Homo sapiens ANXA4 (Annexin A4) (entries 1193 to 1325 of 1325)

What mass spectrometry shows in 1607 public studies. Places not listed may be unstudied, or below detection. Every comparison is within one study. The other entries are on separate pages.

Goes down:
  Q-VD-OPh vs DMSO vehicle — normal human epidermal keratinocytes cultured from neonatal foreskin — 1.9x (n=3)
  polychromatophilic stage vs late basophilic stage — FACS-sorted erythroid cells from in vitro differentiation of human CD34+ hematopoietic stem and progenitor cells — 1.6x (n=4)
  invasive carcinoma vs FOXJ1-negative epithelium — laser-microdissected epithelial cells from human fallopian tube lesions and high-grade serous carcinoma — 1.7x (n=6)
  BRG1 knockout after 8 months vs early time point — human HCT116 colorectal cancer cells — 1.4x (n=2)
  day 7 of neuronal induction vs undifferentiated iPSCs — human iPSC-derived cells carrying doxycycline-inducible NGN2, cultured feeder-free — 2.2x (n=3)
  day 14 of neuronal induction vs undifferentiated iPSCs — human iPSC-derived cells carrying doxycycline-inducible NGN2, cultured feeder-free — 2.5x (n=3)
  iPSC 201B7 vs parental dermal fibroblasts — human induced pluripotent stem cells 201B7 vs human dermal fibroblasts HDF1388 in culture — 20x (n=3)
  aneurysm tissue without thrombus vs control aorta — infrarenal abdominal aorta tissue from human adults — 1.9x (n=5)
  lesional vs non-lesional skin of psoriasis patients — laser-microdissected inner epidermis (excluding stratum corneum) of human skin biopsies — 1.6x (n=8)
  lesional psoriasis skin vs healthy control skin — laser-microdissected inner epidermis (excluding stratum corneum) of human skin biopsies — 1.6x (n=8)
  day 3 of neuronal differentiation vs undifferentiated iPSCs — human KOLF2.1J iPSCs differentiated into neurons in culture — 1.8x (n=5)
  day 7 of neuronal differentiation vs undifferentiated iPSCs — human KOLF2.1J iPSCs differentiated into neurons in culture — 4.7x (n=5)
  day 10 of neuronal differentiation vs undifferentiated iPSCs — human KOLF2.1J iPSCs differentiated into neurons in culture — 6x (n=5)
  day 14 of neuronal differentiation vs undifferentiated iPSCs — human KOLF2.1J iPSCs differentiated into neurons in culture — 7.9x (n=5)
  day 21 of neuronal differentiation vs undifferentiated iPSCs — human KOLF2.1J iPSCs differentiated into neurons in culture — 5x (n=5)
  chronic BRAF-inhibitor resistant vs parental, both DMSO-treated — human K029A melanoma cells — 2x (n=3)
  pitavastatin plus GGPP vs pitavastatin alone, in BRAF-inhibitor resistant cells — human K029A melanoma cells — 1.3x (n=3)
  day 34 vs day 22 of differentiation — kidney organoids differentiated from human induced pluripotent stem cells — 1.5x (n=3)
  hepatocellular carcinoma vs intrahepatic cholangiocarcinoma on normal liver — fresh-frozen tumour tissue from patients with liver or bile duct cancers — 9.5x (n=6)
  hepatocellular carcinoma tumor vs adjacent non-tumorous liver — immune cell-depleted cell pellets (tumor, hepatocyte and stromal cells) from liver tissue of patients with hepatocellular carcinoma — 1.7x (n=29)
  LNCaP prostate cancer cells vs benign RWPE-1 cells, both in MEM — human LNCaP prostate cancer cells vs human RWPE-1 benign prostate epithelial cells — 2.7x (n=3)
  day 15 of differentiation vs day 0, wild type — human LUHMES cells differentiated towards neurons in culture — quantified only in WT day 0 (n=3)
  lung adenocarcinoma vs matched adjacent normal lung — surgically resected lung tissue from lung adenocarcinoma patients — 1.9x (n=22)
  lung tumor vs normal tumor-adjacent tissue — lung tissue of non-small cell lung cancer patients — 1.6x (n=25)
  fibrotic honeycomb airways vs non-fibrotic control airways — airway cells laser-microdissected from human lung tissue sections — 1.6x (n=6)
  large cell neuroendocrine carcinoma vs adenocarcinoma — early-stage non-small cell lung cancer tumours — 1.6x (n=10)
  A-83-01 vs no inhibitor, both with TGFb — human LX2 hepatic stellate cells — 1.6x (n=3)
  25% cell-free amniotic fluid vs none, both with TGFb — human LX2 hepatic stellate cells — 1.7x (n=3)
  wild-type COX4I1 cDNA vs empty vector — mitochondria isolated from COX4I1-knockout human MOLM-13 leukemia cells — 1.4x (n=3)
  M1 polarization (LPS + IFN-gamma) vs M2 polarization (IL-4 + IL-13) — in vitro polarized macrophages derived from blood monocytes of healthy donors — 2.5x (n=3)
  CAF-induced MDSC vs immature dendritic cells — monocyte-derived myeloid cells from healthy human blood donors — 2.4x (n=3)
  acinar cell carcinoma vs normal — formalin-fixed paraffin-embedded pancreas tissue from people — 3.8x (n=9)
  pancreatoblastoma vs normal — formalin-fixed paraffin-embedded pancreas tissue from people — 3.1x (n=9)
  pancreatic ductal adenocarcinoma vs normal — formalin-fixed paraffin-embedded pancreas tissue from people — 2.4x (n=9)
  PC3 prostate cancer cells vs benign RWPE-1 cells, both in MEM — human PC3 prostate cancer cells vs human RWPE-1 benign prostate epithelial cells — 1.6x (n=3)
  SiO2 nanoparticles (25 µg/mL, 48 h) vs untreated — conditioned medium of term human placental explants — 16x (n=4)
  JNJ-64619178 plus indisulam (96 h) vs DMSO — human PSN1 pancreatic cancer cells — 1.7x (n=8)
  48 h after enzymatic dissociation vs undissociated monolayer — human induced pluripotent stem cell-derived retinal pigment epithelium monolayers — 1.3x (n=3)
  10 µM TCBPS vs DMSO (8 days) — in vitro differentiated human SGBS adipocytes — 3.3x (n=4)
  differentiated vs undifferentiated, wild type — human SH-SY5Y neuroblastoma cells — 2.6x (n=3)
  7 days after wounding vs 1 day after wounding — full-thickness skin biopsies from leg wounds of healthy older adults — 1.4x (n=14)
  500 nM decitabine vs untreated — human SKOV3-IP1 ovarian cancer cells — 1.9x (n=3)
  synovial sarcoma vs undifferentiated pleomorphic sarcoma — formalin-fixed paraffin-embedded soft tissue sarcoma tumours from patients — 2.4x (n=8)
  4 days vs 0 min of differentiation — human pluripotent stem cells differentiating into cerebral organoids — 1.9x (n=4)
  8 days vs 0 min of differentiation — human pluripotent stem cells differentiating into cerebral organoids — 2.6x (n=4)
  chronic vs acute stimulation at day 6 — in vitro stimulated primary human T cells — 1.9x (n=3)
  chronic vs acute stimulation at day 8 — in vitro stimulated primary human T cells — 2x (n=3)
  32 °C vs 37 °C in non-silencing control cells — human U-2 OS osteosarcoma cells — 1.7x (n=4)
  32 °C vs 37 °C in CPSF6 knockdown cells — human U-2 OS osteosarcoma cells — 2.1x (n=4)
  reconditioning with whole blood vs decellularized — tissue-engineered human veins — 2.1x (n=15)
  TA shRNA knockdown vs wild type (10 days) — human WaGa Merkel cell carcinoma cells — 1.7x (n=3)

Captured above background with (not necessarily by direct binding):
  extracellular vesicles vs conditioned medium — extracellular vesicles from primary human adipose-derived stem/stromal cells cultured in serum-free medium vs conditioned medium of primary human adipose-derived stem/stromal cells cultured in serum-free medium — quantified only in ASC vesicles (n=3)
  extracellular vesicles vs conditioned medium — extracellular vesicles from primary human dermal fibroblasts cultured in serum-free medium vs conditioned medium of primary human dermal fibroblasts cultured in serum-free medium — quantified only in DF vesicles (n=3)
  TLR7 probe vs IgG control — streptavidin pull-downs of cell-surface proximity-labelled human MEL562 melanoma cells — 11x (n=3)
  galectin-9 IP vs isotype IgG IP — anti-galectin-9 immunoprecipitates from human monocyte-derived dendritic cells vs anti-IgG isotype control immunoprecipitates from human monocyte-derived dendritic cells — 59x (n=3)
  3D spheres enriched for cancer stem cells vs adherent 2D culture — primary high-grade serous ovarian cancer cells derived from patient ascites and cultured ex vivo — 1.9x (n=10)
  Flag-Tet2CD pull-down vs empty vector pull-down — anti-FLAG pull-downs from human SW480 colon cancer cells — quantified only in SW480 Tet2CD (n=3, technical repeats)
  basolateral biotinylated pull-down vs non-biotinylated background — NeutrAvidin pull-downs from polarized human T84 cell monolayers on transwell inserts — 8.3x (n=4)
  APEX2-ULK1-K46I vs APEX2 alone, both tethered to mitochondria — APEX2 proximity-labelling streptavidin pull-downs from human U2OS Flp-In T-REx cells expressing mitochondria-anchored FRB-FIS1 — 3.4x (n=3)

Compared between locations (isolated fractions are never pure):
  embryonal carcinoma cells vs foreskin fibroblasts — Homo sapiens — 9.6x lower (n=3)
  late vs early endosomes, infected without amphotericin B — Homo sapiens A549 cells — 1.8x higher (n=3)
  adipocyte-fraction EVs vs stromal vascular fraction EVs — Homo sapiens extracellular vesicles — 1.7x lower (n=11)
  primary adipocytes vs stromal vascular fraction — Homo sapiens — 4.1x lower (n=7)
  amniotic mesenchymal stem cell medium vs amniotic epithelial cell medium — Homo sapiens culture medium — 5x lower (n=3)
  anion exchange late peak vs protein extract — guanidine-HCl extracts of thoracic aortic aneurysm tissue from patients — 2.2x lower (n=3)
  anion exchange early peak vs protein extract — guanidine-HCl extracts of thoracic aortic aneurysm tissue from patients — 2.3x lower (n=3)
  heparin cation exchange peak vs protein extract — guanidine-HCl extracts of thoracic aortic aneurysm tissue from patients — 3x lower (n=4)
  EV-rich SEC fraction vs bulk protein SEC fraction — Homo sapiens ascites — 42x higher (n=12)
  density fraction 4 (endo-lysosomal-enriched EVs) vs fraction 1 (plasma membrane-enriched EVs) — extracellular vesicles isolated by density gradient from postmortem brain tissue of individuals with Alzheimer's disease — 1.8x lower (n=8)
  density fraction 7 (mitochondria-enriched EVs) vs fraction 4 (endo-lysosomal-enriched EVs) — extracellular vesicles isolated by density gradient from postmortem brain tissue of individuals with Alzheimer's disease — 1.5x lower (n=8)
  density fraction 8 vs fraction 1 — extracellular vesicles isolated by density gradient from postmortem brain tissue of individuals with Alzheimer's disease — 3.1x lower (n=5)
  P1 subpopulation vs unfractionated bulk sEVs — Homo sapiens cardiac progenitor cells extracellular vesicles — 2.7x higher (n=4)
  P1 vs P2 subpopulation — small extracellular vesicles from human cardiac progenitor cell cultures, SEC-separated — 2.9x higher (n=4)
  nucleus vs cytosol, resting cells — Homo sapiens CD4+ T cells — 5.3x lower (n=3)
  membrane/organelle fraction vs cytosol, resting cells — Homo sapiens CD4+ T cells — 3.3x lower (n=3)
  CD8+ T cells vs B cells — Homo sapiens — 3x lower (n=4)
  isolated cerebral vessels vs bulk cortical tissue — cortical brain tissue of healthy adult humans — 21x higher (n=4)
  DCX-YFP positive vs negative cells, time point 3 — FACS-sorted cells from human cerebral organoids carrying a DCX-YFP reporter — 10x lower (n=3)
  nucleus vs cytoplasm in mock-infected cells — Homo sapiens cultured cells — 36x higher (n=4)
  exomeres vs extracellular vesicle pellet, 2D culture — conditioned medium of human DiFi colorectal cancer cells — quantified only in EV pellet 2D (n=3)
  supermeres vs extracellular vesicle pellet, 2D culture — conditioned medium of human DiFi colorectal cancer cells — 9.4x lower (n=3)
  exomeres vs extracellular vesicle pellet, 3D culture — conditioned medium of human DiFi colorectal cancer cells — quantified only in EV pellet 3D (n=3)
  supermeres vs extracellular vesicle pellet, 3D culture — conditioned medium of human DiFi colorectal cancer cells — quantified only in EV pellet 3D (n=3)
  non-vesicular fraction vs small EVs — conditioned medium of human DiFi colorectal cancer cells grown in a 3D hollow-fiber bioreactor — 4.5x lower (n=4)
  embryonic stem cells vs foreskin fibroblasts — Homo sapiens — 40x lower (n=3)
  FOXJ1-positive vs FOXJ1-negative epithelium — laser-microdissected epithelial cells from human fallopian tube lesions and high-grade serous carcinoma — 1.6x higher (n=25)
  fibroblastic foci vs IPF alveoli — laser-capture microdissected formalin-fixed lung tissue from humans — 1.8x lower (n=12)
  fibroblasts vs iPSCs — Homo sapiens — 11x higher (n=3)
  foreskin fibroblasts vs H9 embryonic stem cells — Homo sapiens — 5.8x higher (n=3)
  foreskin fibroblasts vs HS980 embryonic stem cells — Homo sapiens — 5.1x higher (n=3)
  nuclear vs cytoplasmic fraction, mock-infected — Homo sapiens foreskin fibroblasts — 27x lower (n=3)
  tumor cell regions vs cancer-associated fibroblast regions — Homo sapiens — 6.2x higher (n=3)
  plasma membrane vs crude membrane in HBMEC/ciB cells — Homo sapiens HBMEC/ciB cells — 1.5x higher (n=3)
  plasma membrane vs crude membrane in hCMEC/D3 cells — Homo sapiens hCMEC/D3 cells — 1.5x higher (n=3)
  immortalized HCMEC/D3 cells vs primary HBMVEC — Homo sapiens — 1.7x lower (n=3)
  HCT116 vs HCT15 cells, both with BSA vehicle — Homo sapiens — 1.8x higher (n=6)
  nuclear fraction vs cytoplasmic fraction — Homo sapiens HEK293F cells — 6.2x lower (n=4)
  hepatic stellate cells vs hepatocytes — Homo sapiens — 2x lower (n=3)
  HepG2 cells vs PH5CH hepatocytes — Homo sapiens — 8.6x higher (n=3)
  HT-29 cells vs iPSCs — Homo sapiens — 17x higher (n=3)
  Huh-7 Lunet hepatoma cells vs HEK293 cells — Homo sapiens — 17x higher (n=4)
  HUVECs vs iPSCs — Homo sapiens — 11x higher (n=3)
  hiPS cells vs HEK293 cells, both carrying inducible KRAB-dCas9 — Homo sapiens — 6x lower (n=3)
  30,000 g pellet vs 10,000 g pellet — extracellular vesicles from conditioned medium of human Jurkat cells — 2x higher (n=3)
  100,000 g pellet vs 10,000 g pellet — extracellular vesicles from conditioned medium of human Jurkat cells — 4x higher (n=3)
  KURAMOCHI vs OVSAHO cells — Homo sapiens — 2x higher (n=6)
  KURAMOCHI vs NIHOVCAR3 cells — Homo sapiens — 6.3x higher (n=6)
  KURAMOCHI vs CAOV3 cells — Homo sapiens — 4x higher (n=6)
  CD44-negative GLAST-negative oligodendrocyte-like cells vs CD44-positive GLAST-positive astrocyte-like cells — sorted cells of the IDH1-mutant astrocytoma-derived line LGG275 after growth factor withdrawal — 1.9x lower (n=3)
  liver sinusoidal endothelial cells vs hepatocytes — Homo sapiens — 5.9x lower (n=3)
  low-density vs normal-density neutrophils, both from G-CSF-treated donors — Homo sapiens — 1.8x lower (n=6)
  MCF-7 vs HEK293 cells — Homo sapiens — 3.2x higher (n=3)
  MoVes vs small EVs — extracellular vesicles from human MDA-MB-231 breast cancer cells — 2x lower (n=3)
  MDA-MB-453 exosomes vs MCF7 exosomes — Homo sapiens extracellular vesicles — 2.1x lower (n=4)
  monocytes vs CD8+ T cells — Homo sapiens — 2.7x higher (n=4)
  islets vs exocrine tissue, non-pregnant — Homo sapiens — 3.4x lower (n=6)
  stroma vs tumor epithelium — Homo sapiens — 5.6x lower (n=15)
  large EVs vs small EVs, both from non-demented controls — Homo sapiens prefrontal cortex — 2x lower (n=3, technical repeats)
  regulatory T cells vs conventional CD4+ T cells — Homo sapiens — 3x higher (n=3)
  RKO cells vs iPSCs — Homo sapiens — 1.9x higher (n=3)
  SCC-25 cells vs HSC-6 cells — Homo sapiens — 3.8x higher (n=3)
  subacromial bursa vs supraspinatus tendon — Homo sapiens — 1.7x lower (n=7)
  small extracellular vesicles vs cell lysate — human SW480 colorectal cancer cells — 4.4x higher (n=3)
  large extracellular vesicles vs cell lysate — human SW480 colorectal cancer cells — 3.9x higher (n=3)
  small extracellular vesicles vs cell lysate — human SW620 colorectal cancer cells — 2.4x higher (n=3)
  large extracellular vesicles vs cell lysate — human SW620 colorectal cancer cells — 2.8x higher (n=3)
  fibroblast-like synoviocytes vs mesenchymal stromal cells — Homo sapiens — 1.8x higher (n=5)
  extruded nanovesicles vs whole cell lysate — Homo sapiens trophectoderm stem cells — 13x lower (n=5)
  extracellular vesicles vs whole cell lysate — Homo sapiens trophectoderm stem cells — 2.9x higher (n=6)
  whole adipose tissue vs stromal vascular fraction — Homo sapiens — 2.1x lower (n=7)

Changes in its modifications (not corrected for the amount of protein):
  K253 acetylation (P09525): HDAC3 knockout with catalytically inactive HDAC3 vs wild type — human HAP1 cells — 1.4x lower (n=3)
  S12 phosphorylation (P09525): vvDD-IL2 vaccinia virus infection vs mock — human PANC-1 pancreatic carcinoma cells — 2.1x higher (n=4)
  Y296 phosphorylation (P09525): pancreatic tumor vs non-tumor tissue — human pancreatic tissue — 6.9x lower (n=15)